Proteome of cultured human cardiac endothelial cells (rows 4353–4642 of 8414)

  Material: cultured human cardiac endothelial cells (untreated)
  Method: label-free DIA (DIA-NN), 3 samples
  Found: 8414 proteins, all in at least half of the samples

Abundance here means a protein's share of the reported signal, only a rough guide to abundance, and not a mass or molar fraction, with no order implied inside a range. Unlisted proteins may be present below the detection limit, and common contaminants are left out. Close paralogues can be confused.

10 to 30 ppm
Gene name,Protein
AARS2,"Alanine--tRNA ligase, mitochondrial"
ABCD1,ATP-binding cassette sub-family D member 1
ABI2,Abl interactor 2
ADAMTS7,A disintegrin and metalloproteinase with thrombospondin motifs 7
AFG2A,ATPase family gene 2 protein homolog A
AKAP13,A-kinase anchor protein 13
AKR1B10,Aldo-keto reductase family 1 member B10
ALG6,"Dolichyl pyrophosphate Man9GlcNAc2 alpha-1,3-glucosyltransferase"
ALG8,"Dolichyl pyrophosphate Glc1Man9GlcNAc2 alpha-1,3-glucosyltransferase"
ALG9,"Alpha-1,2-mannosyltransferase ALG9"
AMN1,Protein AMN1 homolog
ANKS1A,Ankyrin repeat and SAM domain-containing protein 1A
ANKZF1,tRNA endonuclease ANKZF1
APOL3,Apolipoprotein L3
ARB2A,Cotranscriptional regulator ARB2A
ARFGEF2,Brefeldin A-inhibited guanine nucleotide-exchange protein 2
ARID1A,AT-rich interactive domain-containing protein 1A
ARMCX2,Armadillo repeat-containing X-linked protein 2
ASS1,Argininosuccinate synthase
ATG101,Autophagy-related protein 101
ATP6V0A2,V-type proton ATPase 116 kDa subunit a 2
B4GAT1,"Beta-1,4-glucuronyltransferase 1"
BACE2,Beta-secretase 2
BAK1,Bcl-2 homologous antagonist/killer
BAZ1A,Bromodomain adjacent to zinc finger domain protein 1A
BCL7C,B-cell CLL/lymphoma 7 protein family member C
BECN1,Beclin-1
BOK,Bcl-2-related ovarian killer protein
BTD,Biotinidase
C17orf75,Protein Njmu-R1
CAMLG,Guided entry of tail-anchored proteins factor CAMLG
CAMSAP2,Calmodulin-regulated spectrin-associated protein 2
CAND2,Cullin-associated NEDD8-dissociated protein 2
CAP2,Adenylyl cyclase-associated protein 2
CASK,Peripheral plasma membrane protein CASK
CCDC92,Coiled-coil domain-containing protein 92
CDC34,Ubiquitin-conjugating enzyme E2 R1
CDC40,Pre-mRNA-processing factor 17
CDC42EP4,Cdc42 effector protein 4
CDC42EP5,Cdc42 effector protein 5
CDKN2AIP,CDKN2A-interacting protein
CDR2L,Cerebellar degeneration-related protein 2-like
CHCHD1,Small ribosomal subunit protein mS37
CHCHD6,MICOS complex subunit MIC25
CHD1L,Chromodomain-helicase-DNA-binding protein 1-like
CHMP7,Charged multivesicular body protein 7
CIAO2A,Cytosolic iron-sulfur assembly component 2A
CLCN3,H(+)/Cl(-) exchange transporter 3
CLEC16A,Protein CLEC16A
CLEC2B,C-type lectin domain family 2 member B
CLN6,Ceroid-lipofuscinosis neuronal protein 6
COG5,Conserved oligomeric Golgi complex subunit 5
COG8,Conserved oligomeric Golgi complex subunit 8
COL6A3,Collagen alpha-3(VI) chain
COX19,Cytochrome c oxidase assembly protein COX19
CPSF4,Cleavage and polyadenylation specificity factor subunit 4
CRNKL1,Crooked neck-like protein 1
CSNK1D/CSNK1E,Casein kinase I isoform delta
CTDP1,RNA polymerase II subunit A C-terminal domain phosphatase
CYBA,Cytochrome b-245 light chain
CYBRD1,Plasma membrane ascorbate-dependent reductase CYBRD1
CYP27A1,"Sterol 26-hydroxylase, mitochondrial"
DCK,Deoxycytidine kinase
DDHD2,Triacylglycerol hydrolase DDHD2
DENND3,DENN domain-containing protein 3
DHX16,Pre-mRNA-splicing factor ATP-dependent RNA helicase DHX16
DHX29,ATP-dependent RNA helicase DHX29
DIDO1,Death-inducer obliterator 1
DIPK2A,Divergent protein kinase domain 2A
DKK1,Dickkopf-related protein 1
DNAJB14,DnaJ homolog subfamily B member 14
DPF2,Zinc finger protein ubi-d4
DTNBP1,Dysbindin
DUS3L,tRNA-dihydrouridine(47) synthase [NAD(P)(+)]-like
EDEM3,ER degradation-enhancing alpha-mannosidase-like protein 3
EIF2AK4,eIF-2-alpha kinase GCN2
EIPR1,EARP and GARP complex-interacting protein 1
EPHA4,Ephrin type-A receptor 4
EPHX4,Epoxide hydrolase 4
EPM2AIP1,EPM2A-interacting protein 1
ERCC3,General transcription and DNA repair factor IIH helicase/translocase subunit XPB
ERF,ETS domain-containing transcription factor ERF
ESM1,Endothelial cell-specific molecule 1
EXOSC2,Exosome complex component RRP4
F8A1,40-kDa huntingtin-associated protein
FAM32A,Protein FAM32A
FDFT1,Squalene synthase
FGD4,"FYVE, RhoGEF and PH domain-containing protein 4"
FNBP1,Formin-binding protein 1
FOXK2,Forkhead box protein K2
FPGS,"Folylpolyglutamate synthase, mitochondrial"
FRG1,Protein FRG1
FRMD4A,FERM domain-containing protein 4A
FZD6,Frizzled-6
GBA2,Non-lysosomal glucosylceramidase
GEMIN4,Gem-associated protein 4
GLMN,Glomulin
GLT8D1,Glycosyltransferase 8 domain-containing protein 1
GOLGA5,Golgin subfamily A member 5
GOLGA7,Golgin subfamily A member 7
GOLPH3,Golgi phosphoprotein 3
GPALPP1,GPALPP motifs-containing protein 1
GPC1,Glypican-1
GTF2H3,General transcription factor IIH subunit 3
GTF3C4,General transcription factor 3C polypeptide 4
GTPBP10,GTP-binding protein 10
H1-1,Histone H1.1
HABP4,Intracellular hyaluronan-binding protein 4
HGSNAT,Heparan-alpha-glucosaminide N-acetyltransferase
HLA-E,"HLA class I histocompatibility antigen, alpha chain E"
HMBS,Porphobilinogen deaminase
HMGN1,Non-histone chromosomal protein HMG-14
HTATSF1,17S U2 SnRNP complex component HTATSF1
HYCC1,Hyccin
INSR,Insulin receptor
INTS2,Integrator complex subunit 2
INTS3,Integrator complex subunit 3
IQGAP2,Ras GTPase-activating-like protein IQGAP2
ISY1,Pre-mRNA-splicing factor ISY1 homolog
KATNAL1,Katanin p60 ATPase-containing subunit A-like 1
KIAA1143,Uncharacterized protein KIAA1143
KLHL13,Kelch-like protein 13
KSR1,Kinase suppressor of Ras 1
LACTB2,Endoribonuclease LACTB2
LDAF1,Lipid droplet assembly factor 1
LIMK2,LIM domain kinase 2
LIPG,Endothelial lipase
LIX1L,LIX1-like protein
LLPH,Protein LLP homolog
LRRC17,Leucine-rich repeat-containing protein 17
LYRM4,LYR motif-containing protein 4
MAEA,E3 ubiquitin-protein transferase MAEA
MAGI1,"Membrane-associated guanylate kinase, WW and PDZ domain-containing protein 1"
MAN1B1,"Endoplasmic reticulum mannosyl-oligosaccharide 1,2-alpha-mannosidase"
MAP4K2,Mitogen-activated protein kinase kinase kinase kinase 2
MAST4,Microtubule-associated serine/threonine-protein kinase 4
MATN2,Matrilin-2
MB21D2,Nucleotidyltransferase MB21D2
MBLAC2,Acyl-coenzyme A thioesterase MBLAC2
MCEE,"Methylmalonyl-CoA epimerase, mitochondrial"
MCM4,DNA replication licensing factor MCM4
MCM6,DNA replication licensing factor MCM6
MEA1,Male-enhanced antigen 1
MED29,Mediator of RNA polymerase II transcription subunit 29
METTL13,eEF1A lysine and N-terminal methyltransferase
MICALL2,MICAL-like protein 2
MIF4GD,MIF4G domain-containing protein
MIPEP,Mitochondrial intermediate peptidase
MLKL,Mixed lineage kinase domain-like protein
MLLT11,Protein AF1q
MMTAG2,Multiple myeloma tumor-associated protein 2
MOCS3,Adenylyltransferase and sulfurtransferase MOCS3
MORC2,ATPase MORC2
MRGBP,MRG/MORF4L-binding protein
MRPL2,Large ribosomal subunit protein uL2m
MRPL30,Large ribosomal subunit protein uL30m
MRPL35,Large ribosomal subunit protein bL35m
MRPL51,Large ribosomal subunit protein mL51
MSRA,Mitochondrial peptide methionine sulfoxide reductase
MTFR1L,Mitochondrial fission regulator 1-like
MYL6B,Myosin light chain 6B
MYO1G/MYO1D,Unconventional myosin-Ig
MZT2B/MZT2A,Mitotic-spindle organizing protein 2B
NAA30,N-alpha-acetyltransferase 30
NAGPA,N-acetylglucosamine-1-phosphodiester alpha-N-acetylglucosaminidase
NAP1L5,Nucleosome assembly protein 1-like 5
NBDY,Negative regulator of P-body association
NCS1,Neuronal calcium sensor 1
NDC1,Nucleoporin NDC1
NECTIN1,Nectin-1
NFAT5,Nuclear factor of activated T-cells 5
NFIC,Nuclear factor 1 C-type
NFRKB,Nuclear factor related to kappa-B-binding protein
NIP7,60S ribosome subunit biogenesis protein NIP7 homolog
NKRF,NF-kappa-B-repressing factor
NOP14,Nucleolar protein 14
NOP9,Nucleolar protein 9
NR2F2,COUP transcription factor 2
NT5DC1,5'-nucleotidase domain-containing protein 1
OAS2,2'-5'-oligoadenylate synthase 2
P4HA3,Prolyl 4-hydroxylase subunit alpha-3
PARP14,Protein mono-ADP-ribosyltransferase PARP14
PCBD2,Pterin-4-alpha-carbinolamine dehydratase 2
PCM1,Pericentriolar material 1 protein
PDXP,Chronophin
PEX5,Peroxisomal targeting signal 1 receptor
PHF14,PHD finger protein 14
PIGG,"GPI ethanolamine phosphate transferase 2, catalytic subunit"
PITPNM2,Membrane-associated phosphatidylinositol transfer protein 2
PLCB1,"1-phosphatidylinositol 4,5-bisphosphate phosphodiesterase beta-1"
PLSCR4,Phospholipid scramblase 4
PLVAP,Plasmalemma vesicle-associated protein
POGZ,Pogo transposable element with ZNF domain
POLR1F,DNA-directed RNA polymerase I subunit RPA43
POMP,Proteasome maturation protein
POP4,Ribonuclease P protein subunit p29
POP7,Ribonuclease P protein subunit p20
PPCDC,Phosphopantothenoylcysteine decarboxylase
PPHLN1,Periphilin-1
PPP1R11,E3 ubiquitin-protein ligase PPP1R11
PPP1R16B,Protein phosphatase 1 regulatory inhibitor subunit 16B
PPP2R1B,Serine/threonine-protein phosphatase 2A 65 kDa regulatory subunit A beta isoform
PRKAG2,5'-AMP-activated protein kinase subunit gamma-2
PRRC2A,Protein PRRC2A
PTK7,Inactive tyrosine-protein kinase 7
PTPRK,Receptor-type tyrosine-protein phosphatase kappa
RAB23,Ras-related protein Rab-23
RABGAP1L,Rab GTPase-activating protein 1-like
RALGAPA2,Ral GTPase-activating protein subunit alpha-2
RANBP9,Ran-binding protein 9
RASSF2,Ras association domain-containing protein 2
RBM34,RNA-binding protein 34
RBMS3,"RNA-binding motif, single-stranded-interacting protein 3"
RBPMS,RNA-binding protein with multiple splicing
RCOR3,REST corepressor 3
RDH14,Retinol dehydrogenase 14
RELCH,RAB11-binding protein RELCH
RELL1,RELT-like protein 1
RFC2,Replication factor C subunit 2
RFLNB,Refilin-B
RGS10,Regulator of G-protein signaling 10
RGS19,Regulator of G-protein signaling 19
RGS3,Regulator of G-protein signaling 3
RIDA,2-iminobutanoate/2-iminopropanoate deaminase
RNASEH2C,Ribonuclease H2 subunit C
RNF121,E3 ubiquitin ligase RNF121
RPP38,Ribonuclease P protein subunit p38
RPRD2,Regulation of nuclear pre-mRNA domain-containing protein 2
RTF2,Replication termination factor 2
SCAF4,SR-related and CTD-associated factor 4
SCFD2,Sec1 family domain-containing protein 2
SCRN3,Secernin-3
SERF2,Small EDRK-rich factor 2
SHMT1,"Serine hydroxymethyltransferase, cytosolic"
SIK3,Serine/threonine-protein kinase SIK3
SIRT5,"NAD-dependent protein deacylase sirtuin-5, mitochondrial"
SLC35E1,Solute carrier family 35 member E1
SLC4A1AP,Kanadaptin
SMAD2,Mothers against decapentaplegic homolog 2
SMARCA1,SWI/SNF-related matrix-associated actin-dependent regulator of chromatin subfamily A member 1
SMCHD1,Structural maintenance of chromosomes flexible hinge domain-containing protein 1
SMIM12,Small integral membrane protein 12
SNAP47,Synaptosomal-associated protein 47
SPG7,Mitochondrial inner membrane m-AAA protease component paraplegin
STAG2,Cohesin subunit SA-2
STARD13,StAR-related lipid transfer protein 13
STK39,STE20/SPS1-related proline-alanine-rich protein kinase
SYNRG,Synergin gamma
SYS1,Protein SYS1 homolog
TANK,TRAF family member-associated NF-kappa-B activator
TAOK1,Serine/threonine-protein kinase TAO1
TBC1D23,TBC1 domain family member 23
TCEAL3,Transcription elongation factor A protein-like 3
TFCP2,Alpha-globin transcription factor CP2
TFDP1,Transcription factor Dp-1
THOC3,THO complex subunit 3
THOC7,THO complex subunit 7
TLE1,Transducin-like enhancer protein 1
TM6SF1,Transmembrane 6 superfamily member 1
TMEM181,Transmembrane protein 181
TMEM222,Transmembrane protein 222
TMF1,TATA element modulatory factor
TMUB1,Transmembrane and ubiquitin-like domain-containing protein 1
TNFAIP8L3,Tumor necrosis factor alpha-induced protein 8-like protein 3
TNFRSF12A,Tumor necrosis factor receptor superfamily member 12A
TPST2,Protein-tyrosine sulfotransferase 2
TRAF6,TNF receptor-associated factor 6
TRAM2,Translocating chain-associated membrane protein 2
TRAPPC11,Trafficking protein particle complex subunit 11
TRIM24,Transcription intermediary factor 1-alpha
TRMT1,tRNA (guanine(26)-N(2))-dimethyltransferase
TRMT5,tRNA (guanine(37)-N(1))-methyltransferase
TSC22D1,TSC22 domain family protein 1
TSPAN13,Tetraspanin-13
TTC19,"Tetratricopeptide repeat protein 19, mitochondrial"
TUBGCP3,Gamma-tubulin complex component 3
TUSC2,Tumor suppressor candidate 2
TWSG1,Twisted gastrulation protein homolog 1
TXNDC15,Thioredoxin domain-containing protein 15
UBAC2,Ubiquitin-associated domain-containing protein 2
UBQLN2,Ubiquilin-2
UCK2,Uridine-cytidine kinase 2
USP4,Ubiquitin carboxyl-terminal hydrolase 4
USP48,Ubiquitin carboxyl-terminal hydrolase 48
UTP6,U3 small nucleolar RNA-associated protein 6 homolog
VPS37C,Vacuolar protein sorting-associated protein 37C
WDR11,WD repeat-containing protein 11
WDR3,WD repeat-containing protein 3
WIPI1,WD repeat domain phosphoinositide-interacting protein 1
ZFAND1,AN1-type zinc finger protein 1